Fasciclin-like protein___(1 of 10) PTHR10900 - PERIOSTIN-RELATED (FAS2) in Chlamydomonas reinhardtii

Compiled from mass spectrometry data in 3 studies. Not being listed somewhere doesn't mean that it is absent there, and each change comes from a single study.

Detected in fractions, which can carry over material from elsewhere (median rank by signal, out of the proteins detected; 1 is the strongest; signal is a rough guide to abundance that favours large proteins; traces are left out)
- flagella, membrane and matrix	#96 of 560 (1 study)

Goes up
- cultures of Chlamydomonas reinhardtii low-starch strain CC-4325 sta1-1 grown in TAP medium; 0.2 M NaCl for 18 h vs time-matched control without added NaCl: 1.6× (n=2)
- Chlamydomonas reinhardtii cells grown photoautotrophically in TP medium (strains CC-124, CC-125 and CC-4375 IFT46::YFP); high light for 24 h vs normal light: 2.2× (n=12)